Polar metabolites in human U2OS cells 4 h after AP20187 activation of engineered PERK

Engineered PERK in U2OS osteosarcoma cells is switched on by the dimerizer AP20187. Active PERK phosphorylates eIF2α, which triggers the integrated stress response and increases translation of the transcription factor ATF4. Wild-type cells treated for 4 h were compared with vehicle-treated cells by HILIC LC-MS in negative mode.

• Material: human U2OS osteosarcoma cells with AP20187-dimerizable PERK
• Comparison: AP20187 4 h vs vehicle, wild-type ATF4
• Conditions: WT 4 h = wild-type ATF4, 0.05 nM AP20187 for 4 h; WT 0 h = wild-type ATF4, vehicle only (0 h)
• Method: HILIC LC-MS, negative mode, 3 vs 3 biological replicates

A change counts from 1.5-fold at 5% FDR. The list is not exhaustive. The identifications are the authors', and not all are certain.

Of 178 compounds compared, 10 were higher and 3 lower in “WT 4 h” than in “WT 0 h”.

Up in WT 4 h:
compound	factor	same_direction_in
Orotic acid	2.6-fold	3/3
Erythrose 4-phosphate	1.9-fold	3/3
Phosphoserine	1.8-fold	3/3
Fructose 6-phosphate	1.6-fold	3/3
CDP-ethanolamine	1.6-fold	3/3
Phosphoethanolamine	1.6-fold	3/3
Inosine	1.6-fold	3/3
Glucose 6-phosphate	1.6-fold	3/3
Sedoheptulose 7-phosphate	1.5-fold	3/3
Ribulose 5-phosphate	1.5-fold	3/3

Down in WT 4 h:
compound	factor	same_direction_in
Aconitic acid	2.7-fold	3/3
Citric acid	2.2-fold	3/3
Glyceraldehyde 3-phosphate	1.5-fold	3/3

Hexose phosphates and pentose phosphate pathway intermediates rise, including erythrose 4-phosphate, sedoheptulose 7-phosphate and ribulose 5-phosphate. Orotic acid, an intermediate of de novo pyrimidine synthesis, also rises. Citrate and aconitate fall, consistent with less carbon entering the TCA cycle.